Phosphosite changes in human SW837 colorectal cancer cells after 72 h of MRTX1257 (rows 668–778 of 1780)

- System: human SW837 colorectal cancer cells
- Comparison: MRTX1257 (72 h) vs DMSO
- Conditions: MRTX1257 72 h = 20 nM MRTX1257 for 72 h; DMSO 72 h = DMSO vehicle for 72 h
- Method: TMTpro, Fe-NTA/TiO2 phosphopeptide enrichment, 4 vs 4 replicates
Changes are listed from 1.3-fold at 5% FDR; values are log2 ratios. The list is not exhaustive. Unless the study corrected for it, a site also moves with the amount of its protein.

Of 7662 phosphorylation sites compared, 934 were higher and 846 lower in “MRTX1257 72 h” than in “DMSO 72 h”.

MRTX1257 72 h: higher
{"gene": "MAP7D2", "residue": "S702", "accession": "Q96T17", "protein": "MAP7 domain-containing protein 2", "log2_fold_change": "+1.0", "same_direction_in": "4/4", "q": 0.009}
{"gene": "SRSF7", "residue": "S233", "accession": "Q16629", "protein": "Serine/arginine-rich splicing factor 7", "log2_fold_change": "+1.0", "same_direction_in": "4/4", "q": 0.03}
{"gene": "SRRM2", "residue": "S1073", "accession": "Q9UQ35", "protein": "Serine/arginine repetitive matrix protein 2", "log2_fold_change": "+1.0", "same_direction_in": "4/4", "q": 0.04}
{"gene": "SRRM2", "residue": "S456", "accession": "Q9UQ35", "protein": "Serine/arginine repetitive matrix protein 2", "log2_fold_change": "+1.0", "same_direction_in": "4/4", "q": 0.03}
{"gene": "HIRIP3", "residue": "S551", "accession": "Q9BW71", "protein": "HIRA-interacting protein 3", "log2_fold_change": "+1.0", "same_direction_in": "4/4", "q": 0.01}
{"gene": "EPB41L1", "residue": "S378", "accession": "Q9H4G0", "protein": "Band 4.1-like protein 1", "log2_fold_change": "+1.0", "same_direction_in": "4/4", "q": 0.006}
{"gene": "PPL", "residue": "Y13", "accession": "O60437", "protein": "Periplakin", "log2_fold_change": "+1.0", "same_direction_in": "4/4", "q": 0.02}
{"gene": "C6orf132", "residue": "S438", "accession": "Q5T0Z8", "protein": "Uncharacterized protein C6orf132", "log2_fold_change": "+1.0", "same_direction_in": "4/4", "q": 0.02}
{"gene": "NBEAL1", "residue": "S1339", "accession": "Q6ZS30", "protein": "Neurobeachin-like protein 1", "log2_fold_change": "+1.0", "same_direction_in": "4/4", "q": 0.01}
{"gene": "DHX16", "residue": "S103", "accession": "O60231", "protein": "Pre-mRNA-splicing factor ATP-dependent RNA helicase DHX16", "log2_fold_change": "+1.0", "same_direction_in": "4/4", "q": 0.006}
{"gene": "TOR1AIP1", "residue": "S156", "accession": "Q5JTV8", "protein": "Torsin-1A-interacting protein 1", "log2_fold_change": "+1.0", "same_direction_in": "4/4", "q": 0.006}
{"gene": "RENBP", "residue": "S416", "accession": "P51606", "protein": "N-acylglucosamine 2-epimerase", "log2_fold_change": "+1.0", "same_direction_in": "4/4", "q": 0.01}
{"gene": "MYO9B", "residue": "T1271", "accession": "Q13459", "protein": "Unconventional myosin-IXb", "log2_fold_change": "+1.0", "same_direction_in": "4/4", "q": 0.005}
{"gene": "PLEC", "residue": "S4390", "accession": "Q15149", "protein": "Plectin", "log2_fold_change": "+1.0", "same_direction_in": "4/4", "q": 0.006}
{"gene": "CAVIN1", "residue": "S365", "accession": "Q6NZI2", "protein": "Caveolae-associated protein 1", "log2_fold_change": "+1.0", "same_direction_in": "4/4", "q": 0.01}
{"gene": "CDK11B", "residue": "S113", "accession": "P21127", "protein": "Cyclin-dependent kinase 11B", "log2_fold_change": "+1.0", "same_direction_in": "4/4", "q": 0.02}
{"gene": "CDK11B", "residue": "S115", "accession": "P21127", "protein": "Cyclin-dependent kinase 11B", "log2_fold_change": "+1.0", "same_direction_in": "4/4", "q": 0.02}
{"gene": "NUCKS1", "residue": "S61", "accession": "Q9H1E3", "protein": "Nuclear ubiquitous casein and cyclin-dependent kinase substrate 1", "log2_fold_change": "+1.0", "same_direction_in": "4/4", "q": 0.02}
{"gene": "PRP4K", "residue": "S292", "accession": "Q13523", "protein": "Serine/threonine-protein kinase PRP4 homolog", "log2_fold_change": "+1.0", "same_direction_in": "4/4", "q": 0.006}
{"gene": "HNRNPC", "residue": "S238", "accession": "P07910", "protein": "Heterogeneous nuclear ribonucleoproteins C1/C2", "log2_fold_change": "+1.0", "same_direction_in": "4/4", "q": 0.03}
{"gene": "EPS8L1", "residue": "S182", "accession": "Q8TE68", "protein": "Epidermal growth factor receptor kinase substrate 8-like protein 1", "log2_fold_change": "+1.0", "same_direction_in": "4/4", "q": 0.005}
{"gene": "GTF3C1", "residue": "S754", "accession": "Q12789", "protein": "General transcription factor 3C polypeptide 1", "log2_fold_change": "+1.0", "same_direction_in": "4/4", "q": 0.03}
{"gene": "TCEA3", "residue": "S115", "accession": "O75764", "protein": "Transcription elongation factor A protein 3", "log2_fold_change": "+1.0", "same_direction_in": "4/4", "q": 0.006}
{"gene": "THEMIS2", "residue": "S567", "accession": "Q5TEJ8", "protein": "Protein THEMIS2", "log2_fold_change": "+0.9", "same_direction_in": "4/4", "q": 0.009}
{"gene": "PRRC2A", "residue": "T1087", "accession": "P48634", "protein": "Protein PRRC2A", "log2_fold_change": "+0.9", "same_direction_in": "4/4", "q": 0.009}
{"gene": "EVPL", "residue": "S904", "accession": "Q92817", "protein": "Envoplakin", "log2_fold_change": "+0.9", "same_direction_in": "4/4", "q": 0.01}
{"gene": "MED1", "residue": "S996", "accession": "Q15648", "protein": "Mediator of RNA polymerase II transcription subunit 1", "log2_fold_change": "+0.9", "same_direction_in": "4/4", "q": 0.004}
{"gene": "CGN", "residue": "S338", "accession": "Q9P2M7", "protein": "Cingulin", "log2_fold_change": "+0.9", "same_direction_in": "4/4", "q": 0.006}
{"gene": "TJP3", "residue": "S856", "accession": "O95049", "protein": "Tight junction protein ZO-3", "log2_fold_change": "+0.9", "same_direction_in": "4/4", "q": 0.005}
{"gene": "SHROOM3", "residue": "S443", "accession": "Q8TF72", "protein": "Protein Shroom3", "log2_fold_change": "+0.9", "same_direction_in": "4/4", "q": 0.02}
{"gene": "SCEL", "residue": "S196", "accession": "O95171", "protein": "Sciellin", "log2_fold_change": "+0.9", "same_direction_in": "4/4", "q": 0.009}
{"gene": "CHP1", "residue": "T7", "accession": "Q99653", "protein": "Calcineurin B homologous protein 1", "log2_fold_change": "+0.9", "same_direction_in": "4/4", "q": 0.02}
{"gene": "TGS1", "residue": "S412", "accession": "Q96RS0", "protein": "Trimethylguanosine synthase", "log2_fold_change": "+0.9", "same_direction_in": "4/4", "q": 0.01}
{"gene": "EIF4B", "residue": "S425", "accession": "P23588", "protein": "Eukaryotic translation initiation factor 4B", "log2_fold_change": "+0.9", "same_direction_in": "4/4", "q": 0.05}
{"gene": "HNF4A", "residue": "S436", "accession": "P41235", "protein": "Hepatocyte nuclear factor 4-alpha", "log2_fold_change": "+0.9", "same_direction_in": "4/4", "q": 0.006}
{"gene": "ACIN1", "residue": "S593", "accession": "Q9UKV3", "protein": "Apoptotic chromatin condensation inducer in the nucleus", "log2_fold_change": "+0.9", "same_direction_in": "4/4", "q": 0.04}
{"gene": "RPRD2", "residue": "S930", "accession": "Q5VT52", "protein": "Regulation of nuclear pre-mRNA domain-containing protein 2", "log2_fold_change": "+0.9", "same_direction_in": "4/4", "q": 0.006}
{"gene": "NUCKS1", "residue": "S58", "accession": "Q9H1E3", "protein": "Nuclear ubiquitous casein and cyclin-dependent kinase substrate 1", "log2_fold_change": "+0.9", "same_direction_in": "4/4", "q": 0.02}
{"gene": "TJP1", "residue": "S179", "accession": "Q07157", "protein": "Tight junction protein 1", "log2_fold_change": "+0.9", "same_direction_in": "4/4", "q": 0.02}
{"gene": "SRRM2", "residue": "S931", "accession": "Q9UQ35", "protein": "Serine/arginine repetitive matrix protein 2", "log2_fold_change": "+0.9", "same_direction_in": "4/4", "q": 0.03}
{"gene": "MAP2", "residue": "T1605", "accession": "P11137", "protein": "Microtubule-associated protein 2", "log2_fold_change": "+0.9", "same_direction_in": "4/4", "q": 0.005}
{"gene": "ULK1", "residue": "S533", "accession": "O75385", "protein": "Serine/threonine-protein kinase ULK1", "log2_fold_change": "+0.9", "same_direction_in": "4/4", "q": 0.009}
{"gene": "ATP2B1", "residue": "S1178", "accession": "P20020", "protein": "Plasma membrane calcium-transporting ATPase 1", "log2_fold_change": "+0.9", "same_direction_in": "4/4", "q": 0.03}
{"gene": "SRRM1", "residue": "T572", "accession": "Q8IYB3", "protein": "Serine/arginine repetitive matrix protein 1", "log2_fold_change": "+0.9", "same_direction_in": "4/4", "q": 0.02}
{"gene": "PKP2", "residue": "S155", "accession": "Q99959", "protein": "Plakophilin-2", "log2_fold_change": "+0.9", "same_direction_in": "4/4", "q": 0.04}
{"gene": "TACC2", "residue": "S2317", "accession": "O95359", "protein": "Transforming acidic coiled-coil-containing protein 2", "log2_fold_change": "+0.9", "same_direction_in": "4/4", "q": 0.004}
{"gene": "MPHOSPH10", "residue": "S171", "accession": "O00566", "protein": "U3 small nucleolar ribonucleoprotein protein MPP10", "log2_fold_change": "+0.9", "same_direction_in": "4/4", "q": 0.04}
{"gene": "CDK12", "residue": "S334", "accession": "Q9NYV4", "protein": "Cyclin-dependent kinase 12", "log2_fold_change": "+0.9", "same_direction_in": "4/4", "q": 0.02}
{"gene": "TNS3", "residue": "S874", "accession": "Q68CZ2", "protein": "Tensin-3", "log2_fold_change": "+0.9", "same_direction_in": "4/4", "q": 0.01}
{"gene": "CTPS2", "residue": "S574", "accession": "Q9NRF8", "protein": "CTP synthase 2", "log2_fold_change": "+0.9", "same_direction_in": "4/4", "q": 0.005}
{"gene": "SRRM2", "residue": "S295", "accession": "Q9UQ35", "protein": "Serine/arginine repetitive matrix protein 2", "log2_fold_change": "+0.9", "same_direction_in": "4/4", "q": 0.03}
{"gene": "CLIC3", "residue": "S49", "accession": "O95833", "protein": "Chloride intracellular channel protein 3", "log2_fold_change": "+0.9", "same_direction_in": "4/4", "q": 0.02}
{"gene": "SRRM2", "residue": "T1511", "accession": "Q9UQ35", "protein": "Serine/arginine repetitive matrix protein 2", "log2_fold_change": "+0.9", "same_direction_in": "4/4", "q": 0.007}
{"gene": "PML", "residue": "S518", "accession": "P29590", "protein": "Protein PML", "log2_fold_change": "+0.9", "same_direction_in": "4/4", "q": 0.009}
{"gene": "MYO15B", "residue": "S2084", "accession": "Q96JP2", "protein": "Unconventional myosin-XVB", "log2_fold_change": "+0.9", "same_direction_in": "4/4", "q": 0.005}

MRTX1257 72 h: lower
{"gene": "ATRX", "site": "Y1063", "accession": "P46100", "protein": "Transcriptional regulator ATRX", "log2_fold_change": -0.7, "same_direction_in": "4/4", "q": 0.04}
{"gene": "PPFIBP1", "site": "S601", "accession": "Q86W92", "protein": "Liprin-beta-1", "log2_fold_change": -0.7, "same_direction_in": "4/4", "q": 0.006}
{"gene": "CDCA2", "site": "S710", "accession": "Q69YH5", "protein": "Cell division cycle-associated protein 2", "log2_fold_change": -0.7, "same_direction_in": "4/4", "q": 0.005}
{"gene": "ARMCX3", "site": "S61", "accession": "Q9UH62", "protein": "Armadillo repeat-containing X-linked protein 3", "log2_fold_change": -0.7, "same_direction_in": "4/4", "q": 0.03}
{"gene": "PRRC2A", "site": "S1014", "accession": "P48634", "protein": "Protein PRRC2A", "log2_fold_change": -0.7, "same_direction_in": "4/4", "q": 0.04}
{"gene": "HMGA1", "site": "S36", "accession": "P17096", "protein": "High mobility group protein HMG-I/HMG-Y", "log2_fold_change": -0.7, "same_direction_in": "4/4", "q": 0.009}
{"gene": "RIOK2", "site": "S337", "accession": "Q9BVS4", "protein": "Serine/threonine-protein kinase RIO2", "log2_fold_change": -0.7, "same_direction_in": "4/4", "q": 0.02}
{"gene": "TNS3", "site": "S337", "accession": "Q68CZ2", "protein": "Tensin-3", "log2_fold_change": -0.7, "same_direction_in": "4/4", "q": 0.02}
{"gene": "MSH6", "site": "S14", "accession": "P52701", "protein": "DNA mismatch repair protein Msh6", "log2_fold_change": -0.7, "same_direction_in": "4/4", "q": 0.03}
{"gene": "USP15", "site": "S229", "accession": "Q9Y4E8", "protein": "Ubiquitin carboxyl-terminal hydrolase 15", "log2_fold_change": -0.7, "same_direction_in": "4/4", "q": 0.02}
{"gene": "RPAP1", "site": "T321", "accession": "Q9BWH6", "protein": "RNA polymerase II-associated protein 1", "log2_fold_change": -0.7, "same_direction_in": "4/4", "q": 0.01}
{"gene": "FIP1L1", "site": "S259", "accession": "Q6UN15", "protein": "Pre-mRNA 3'-end-processing factor FIP1", "log2_fold_change": -0.7, "same_direction_in": "4/4", "q": 0.006}
{"gene": "FIP1L1", "site": "T258", "accession": "Q6UN15", "protein": "Pre-mRNA 3'-end-processing factor FIP1", "log2_fold_change": -0.7, "same_direction_in": "4/4", "q": 0.006}
{"gene": "BCLAF1", "site": "S198", "accession": "Q9NYF8", "protein": "Bcl-2-associated transcription factor 1", "log2_fold_change": -0.7, "same_direction_in": "4/4", "q": 0.02}
{"gene": "AVEN", "site": "T98", "accession": "Q9NQS1", "protein": "Cell death regulator Aven", "log2_fold_change": -0.7, "same_direction_in": "4/4", "q": 0.01}
{"gene": "KPNA2", "site": "S55", "accession": "P52292", "protein": "Importin subunit alpha-1", "log2_fold_change": -0.7, "same_direction_in": "4/4", "q": 0.01}
{"gene": "TTC1", "site": "S90", "accession": "Q99614", "protein": "Tetratricopeptide repeat protein 1", "log2_fold_change": -0.7, "same_direction_in": "4/4", "q": 0.01}
{"gene": "SRPK1", "site": "S51", "accession": "Q96SB4", "protein": "SRSF protein kinase 1", "log2_fold_change": -0.7, "same_direction_in": "4/4", "q": 0.006}
{"gene": "SQSTM1", "site": "S332", "accession": "Q13501", "protein": "Sequestosome-1", "log2_fold_change": -0.7, "same_direction_in": "4/4", "q": 0.02}
{"gene": "EXOSC9", "site": "S306", "accession": "Q06265", "protein": "Exosome complex component RRP45", "log2_fold_change": -0.7, "same_direction_in": "4/4", "q": 0.02}
{"gene": "TCOF1", "site": "T1358", "accession": "Q13428", "protein": "Treacle protein", "log2_fold_change": -0.7, "same_direction_in": "4/4", "q": 0.01}
{"gene": "KIF21A", "site": "S524", "accession": "Q7Z4S6", "protein": "Kinesin-like protein KIF21A", "log2_fold_change": -0.7, "same_direction_in": "4/4", "q": 0.009}
{"gene": "NOP56", "site": "S554", "accession": "O00567", "protein": "Nucleolar protein 56", "log2_fold_change": -0.7, "same_direction_in": "4/4", "q": 0.01}
{"gene": "CLUH", "site": "S664", "accession": "O75153", "protein": "Clustered mitochondria protein homolog", "log2_fold_change": -0.7, "same_direction_in": "4/4", "q": 0.04}
{"gene": "CCDC6", "site": "S52", "accession": "Q16204", "protein": "Coiled-coil domain-containing protein 6", "log2_fold_change": -0.7, "same_direction_in": "4/4", "q": 0.005}
{"gene": "PDAP1", "site": "S19", "accession": "Q13442", "protein": "28 kDa heat- and acid-stable phosphoprotein", "log2_fold_change": -0.7, "same_direction_in": "4/4", "q": 0.007}
{"gene": "UBE2O", "site": "S896", "accession": "Q9C0C9", "protein": "(E3-independent) E2 ubiquitin-conjugating enzyme", "log2_fold_change": -0.7, "same_direction_in": "4/4", "q": 0.01}
{"gene": "PTPN14", "site": "S593", "accession": "Q15678", "protein": "Tyrosine-protein phosphatase non-receptor type 14", "log2_fold_change": -0.7, "same_direction_in": "4/4", "q": 0.005}
{"gene": "S100A16", "site": "S2", "accession": "Q96FQ6", "protein": "Protein S100-A16", "log2_fold_change": -0.7, "same_direction_in": "4/4", "q": 0.04}
{"gene": "AKAP11", "site": "S448", "accession": "Q9UKA4", "protein": "A-kinase anchor protein 11", "log2_fold_change": -0.7, "same_direction_in": "4/4", "q": 0.007}
{"gene": "AKAP1", "site": "S429", "accession": "Q92667", "protein": "A-kinase anchor protein 1, mitochondrial", "log2_fold_change": -0.7, "same_direction_in": "4/4", "q": 0.03}
{"gene": "ZNF462", "site": "S688", "accession": "Q96JM2", "protein": "Zinc finger protein 462", "log2_fold_change": -0.7, "same_direction_in": "4/4", "q": 0.02}
{"gene": "FLNA", "site": "S1459", "accession": "P21333", "protein": "Filamin-A", "log2_fold_change": -0.7, "same_direction_in": "4/4", "q": 0.02}
{"gene": "TOR1AIP1", "site": "S315", "accession": "Q5JTV8", "protein": "Torsin-1A-interacting protein 1", "log2_fold_change": -0.7, "same_direction_in": "4/4", "q": 0.006}
{"gene": "SCAF11", "site": "S963", "accession": "Q99590", "protein": "Protein SCAF11", "log2_fold_change": -0.7, "same_direction_in": "4/4", "q": 0.05}
{"gene": "RBM15B", "site": "S609", "accession": "Q8NDT2", "protein": "Putative RNA-binding protein 15B", "log2_fold_change": -0.7, "same_direction_in": "4/4", "q": 0.03}
{"gene": "ATXN2", "site": "S772", "accession": "Q99700", "protein": "Ataxin-2", "log2_fold_change": -0.7, "same_direction_in": "4/4", "q": 0.006}
{"gene": "CHEK1", "site": "S317", "accession": "O14757", "protein": "Serine/threonine-protein kinase Chk1", "log2_fold_change": -0.7, "same_direction_in": "4/4", "q": 0.02}
{"gene": "WDR62", "site": "S1144", "accession": "O43379", "protein": "WD repeat-containing protein 62", "log2_fold_change": -0.7, "same_direction_in": "4/4", "q": 0.006}
{"gene": "EEF1B2", "site": "S106", "accession": "P24534", "protein": "Elongation factor 1-beta", "log2_fold_change": -0.7, "same_direction_in": "4/4", "q": 0.02}
{"gene": "NME1", "site": "S120", "accession": "P15531", "protein": "Nucleoside diphosphate kinase A", "log2_fold_change": -0.7, "same_direction_in": "4/4", "q": 0.01}
{"gene": "COPA", "site": "S173", "accession": "P53621", "protein": "Coatomer subunit alpha", "log2_fold_change": -0.7, "same_direction_in": "4/4", "q": 0.005}
{"gene": "ABCC1", "site": "S930", "accession": "P33527", "protein": "Multidrug resistance-associated protein 1", "log2_fold_change": -0.7, "same_direction_in": "4/4", "q": 0.03}
{"gene": "HMGA2", "site": "S44", "accession": "P52926", "protein": "High mobility group protein HMGI-C", "log2_fold_change": -0.7, "same_direction_in": "4/4", "q": 0.01}
{"gene": "KIDINS220", "site": "S1555", "accession": "Q9ULH0", "protein": "Kinase D-interacting substrate of 220 kDa", "log2_fold_change": -0.7, "same_direction_in": "4/4", "q": 0.02}
{"gene": "BAG3", "site": "T406", "accession": "O95817", "protein": "BAG family molecular chaperone regulator 3", "log2_fold_change": -0.7, "same_direction_in": "4/4", "q": 0.02}
{"gene": "DDX50", "site": "S41", "accession": "Q9BQ39", "protein": "ATP-dependent RNA helicase DDX50", "log2_fold_change": -0.7, "same_direction_in": "4/4", "q": 0.04}
{"gene": "SKIC2", "site": "S256", "accession": "Q15477", "protein": "Superkiller complex protein 2", "log2_fold_change": -0.7, "same_direction_in": "4/4", "q": 0.01}
{"gene": "RAPH1", "site": "S1183", "accession": "Q70E73", "protein": "Ras-associated and pleckstrin homology domains-containing protein 1", "log2_fold_change": -0.7, "same_direction_in": "4/4", "q": 0.03}
{"gene": "MKI67", "site": "T1233", "accession": "P46013", "protein": "Proliferation marker protein Ki-67", "log2_fold_change": -0.7, "same_direction_in": "4/4", "q": 0.007}
{"gene": "ANLN", "site": "S54", "accession": "Q9NQW6", "protein": "Anillin", "log2_fold_change": -0.7, "same_direction_in": "4/4", "q": 0.03}
{"gene": "PHLDB2", "site": "S387", "accession": "Q86SQ0", "protein": "Pleckstrin homology-like domain family B member 2", "log2_fold_change": -0.7, "same_direction_in": "4/4", "q": 0.007}
{"gene": "TPX2", "site": "T369", "accession": "Q9ULW0", "protein": "Targeting protein for Xklp2", "log2_fold_change": -0.7, "same_direction_in": "4/4", "q": 0.009}
{"gene": "TPX2", "site": "S738", "accession": "Q9ULW0", "protein": "Targeting protein for Xklp2", "log2_fold_change": -0.7, "same_direction_in": "4/4", "q": 0.02}
{"gene": "KIF21A", "site": "S1212", "accession": "Q7Z4S6", "protein": "Kinesin-like protein KIF21A", "log2_fold_change": -0.7, "same_direction_in": "4/4", "q": 0.007}
{"gene": "CCT4", "site": "S381", "accession": "P50991", "protein": "T-complex protein 1 subunit delta", "log2_fold_change": -0.7, "same_direction_in": "4/4", "q": 0.007}